Eukaryotic translation initiation factor 5A-1 (EIF5A) in Bos taurus

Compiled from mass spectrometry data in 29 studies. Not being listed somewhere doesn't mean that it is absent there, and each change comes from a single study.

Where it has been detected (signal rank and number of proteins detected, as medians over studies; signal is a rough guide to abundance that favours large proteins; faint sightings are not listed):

corpus luteum	rank 86 of 1700 (1 study)
myoblasts	rank 180 of 4800 (1 study)
MDBK cells (Bos taurus with Caprine alphaherpesvirus 1)	rank 170 of 3100 (1 study)
MDBK cells	rank 180 of 3100 (1 study)
testis	rank 230 of 4400 (1 study)
endometrial epithelial cells	rank 190 of 1700 (1 study)
rumen wall	rank 140 of 560 (1 study)
skeletal muscle	rank 180 of 940 (1 study)
vitreous humor	rank 230 of 1200 (1 study)
rumen epithelium	rank 390 of 3000 (1 study)
anterior pituitary	rank 440 of 3800 (1 study)
kidney	rank 560 of 5200 (1 study)
cumulus cells	rank 380 of 2100 (1 study)
granulosa cells	rank 530 of 4100 (1 study)
oocytes	rank 230 of 700 (2 studies, 220 to 250)
longissimus thoracis muscle	rank 220 of 600 (1 study)
blastocyst	rank 500 of 2200 (2 studies, 320 to 670)
sour cream (microbial community with Bos taurus)	rank 250 of 400 (1 study)
submandibular gland	rank 720 of 3100 (1 study)
arcuate nucleus	rank 900 of 4300 (1 study)
cerebral cortex	rank 570 of 1200 (1 study)
milk somatic cells	rank 680 of 1500 (1 study)
embryo	rank 790 of 1700 (1 study)
8-12 cell embryo	rank 1100 of 1600 (1 study)

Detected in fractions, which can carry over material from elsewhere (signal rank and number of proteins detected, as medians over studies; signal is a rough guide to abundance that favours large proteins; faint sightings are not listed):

BL20 cells, extracellular vesicles (Bos taurus with Theileria annulata)	rank 140 of 810 (1 study)
lens cortex, soluble fraction	rank 160 of 710 (1 study)
uterine fluid, extracellular vesicles	rank 280 of 2100 (1 study)
vitreous humor, extracellular vesicles	rank 200 of 970 (1 study)
ovarian medulla, decellularized extracellular matrix	rank 460 of 2200 (1 study)
oviduct, decellularized extracellular matrix	rank 610 of 2500 (1 study)
endometrium, decellularized extracellular matrix	rank 580 of 1900 (1 study)

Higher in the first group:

blastocyst vs 8-12 cell stage — pools of 4 in vivo-developed embryos from Holstein donor cows — 2.7-fold (n=4)

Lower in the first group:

injury plus cytokines vs untreated — culture medium of knee articular cartilage explants from 1-2-week-old calves — 2.1-fold (n=3)
pregnancy month >7 vs month 1-2 — corpus luteum of German Fleckvieh dairy cows — 2.8-fold (n=8)
conventional differentiation medium vs undifferentiated myoblasts in myoblast medium — primary bovine myoblast lines derived from skeletal muscle and expanded in culture — 1.8-fold (n=2)

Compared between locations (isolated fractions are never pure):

outer cortex region 1 vs outer cortex region 2 — soluble fraction of lens cortex fiber cells from bovine lenses — 1.6-fold higher (n=4)
outer cortex region 2 vs inner cortex — soluble fraction of lens cortex fiber cells from bovine lenses — 3.6-fold higher (n=4)